== MYLK – Myosin light chain kinase, smooth muscle, Callithrix jacchus ==

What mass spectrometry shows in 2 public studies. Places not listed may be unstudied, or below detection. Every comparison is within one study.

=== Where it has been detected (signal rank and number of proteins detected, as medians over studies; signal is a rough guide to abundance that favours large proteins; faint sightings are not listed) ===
testicular peritubular cells; no. 780 of 2200 (1 study)
testis; no. 1000 of 2500 (1 study)

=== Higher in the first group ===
immortalized marmoset testicular peritubular cells (iMKTPC) in culture | bleomycin (25 µg/ml, 24 h, analysed after 10 days) vs DMSO vehicle | 1.5-fold (n=4)